# RPL9 (Large ribosomal subunit protein uL6) in Gallus gallus

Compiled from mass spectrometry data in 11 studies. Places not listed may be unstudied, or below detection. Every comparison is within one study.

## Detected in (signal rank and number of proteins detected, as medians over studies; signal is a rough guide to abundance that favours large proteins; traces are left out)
midbrain; #85 of 5800 (1 study)
chondrogenic micromass culture; #150 of 5900 (1 study)
DT40 cells; #560 of 5100 (2 studies, 130 to 990)
bursa of Fabricius (Gallus gallus with Reticuloendotheliosis virus); #590 of 5600 (1 study)
embryonic fibroblasts; #380 of 2300 (1 study)
brain; #730 of 6300 (1 study)
liver; #730 of 3300 (2 studies, 710 to 760)
breast muscle; #760 of 1300 (1 study)

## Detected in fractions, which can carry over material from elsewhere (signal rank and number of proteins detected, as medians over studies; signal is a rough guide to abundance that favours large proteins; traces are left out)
DT40 cells, chromatin; #650 of 4200 (1 study)

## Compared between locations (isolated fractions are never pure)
Gallus gallus embryo cells; migrasomes (collagen) vs cell body: 1.6x higher (n=3)